Protein kinase C (PRKCB), Macaca fascicularis

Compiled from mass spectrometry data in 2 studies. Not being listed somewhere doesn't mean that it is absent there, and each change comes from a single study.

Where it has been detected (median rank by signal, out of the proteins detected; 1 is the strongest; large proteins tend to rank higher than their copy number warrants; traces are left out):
- cerebral cortex | rank 2100 of 5300 (1 study)
- spinal cord | rank 2300 of 5200 (1 study)

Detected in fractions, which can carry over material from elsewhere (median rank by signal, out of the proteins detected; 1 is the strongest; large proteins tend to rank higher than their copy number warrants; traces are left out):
- cerebral cortex, synaptosomes | rank 740 of 7900 (1 study)